**Piwi-like protein 1 (Piwil1), Mus musculus**

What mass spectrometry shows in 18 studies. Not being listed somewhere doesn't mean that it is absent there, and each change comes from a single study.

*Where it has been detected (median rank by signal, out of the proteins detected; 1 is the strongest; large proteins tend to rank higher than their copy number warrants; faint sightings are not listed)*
* round spermatids | rank 48 of 6100 (2 studies, 26 to 69)
* testis | rank 140 of 5200 (9 studies, middle half 67 to 200)
* spermatocytes | rank 1900 of 7000 (1 study)
* oocytes | rank 2400 of 3800 (2 studies, 2300 to 2500)

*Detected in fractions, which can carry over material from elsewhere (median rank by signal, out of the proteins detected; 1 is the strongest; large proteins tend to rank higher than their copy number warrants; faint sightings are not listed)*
* pachytene/diplotene/diakinesis spermatocytes, chromatin | rank 33 of 2000 (1 study)
* testis, 80S ribosomes | rank 64 of 1400 (1 study)

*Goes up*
* postnatal day 15 vs day 10 — oocytes isolated from mouse ovaries — 9.4-fold (n=6)
* early pachytene vs zygotene spermatocytes — sorted male germ cells from mouse testis — 3.5-fold (n=3)

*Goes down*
* 4F mini-oocytes (day 21) vs in vivo fully grown oocytes — oocyte-like cells (mini-oocytes) induced in culture from mouse embryonic stem cells vs fully grown oocytes collected from ovaries of mice — 3.1-fold (n=3)
* 8F mini-oocytes (day 21) vs in vivo fully grown oocytes — oocyte-like cells (mini-oocytes) induced in culture from mouse embryonic stem cells vs fully grown oocytes collected from ovaries of mice — quantified only in In vivo oocytes (n=3)
* human aromatase overexpression (AROM+) vs wild type — testis of 11-month-old male mice — 2.4-fold (n=3)
* Mov10l1 conditional knockout vs littermate control — testes of adult mice — 7.9-fold (n=5)
* NHWD870 (4 mg/kg, 3 weeks) vs untreated — testis of six-week-old male C57 mice — 1.5-fold (n=3)